Oryza sativa Acyl-coenzyme A oxidase (Os06g0354500) [Q0DCB8]

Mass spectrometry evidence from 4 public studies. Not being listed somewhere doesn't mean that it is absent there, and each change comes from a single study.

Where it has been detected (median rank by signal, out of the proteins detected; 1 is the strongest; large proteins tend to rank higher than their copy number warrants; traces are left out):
seedling | no. 1100 of 4200 (1 study)
leaf | no. 2100 of 7500 (3 studies, 980 to 2800)
seed | no. 2100 of 6000 (1 study)

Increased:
150 mM NaCl (12 h) vs untreated — leaves of two-week-old hydroponically grown rice plants — 1.5× (n=3)

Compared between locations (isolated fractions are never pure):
seed vs leaf — Oryza sativa — 2.5× lower (n=3)